## Vacuolar-sorting protein SNF8 (SNF8), Gallus gallus

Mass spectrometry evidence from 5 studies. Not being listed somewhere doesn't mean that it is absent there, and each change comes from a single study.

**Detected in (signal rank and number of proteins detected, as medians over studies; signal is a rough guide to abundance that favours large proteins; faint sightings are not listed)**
DT40 cells; no. 2500 of 5100 (2 studies, 2400 to 2500)
midbrain; no. 2800 of 5800 (1 study)
chondrogenic micromass culture; no. 3800 of 5900 (1 study)
brain; no. 4400 of 6300 (1 study)

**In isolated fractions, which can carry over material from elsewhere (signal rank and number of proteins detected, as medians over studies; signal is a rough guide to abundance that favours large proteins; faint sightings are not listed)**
DT40 cells, chromatin; no. 1700 of 5700 (1 study)

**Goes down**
day 6 vs day 1 of chondrogenic culture — chondrogenic micromass cultures from chicken embryonic limb bud chondroprogenitor cells — 2.2× (n=3)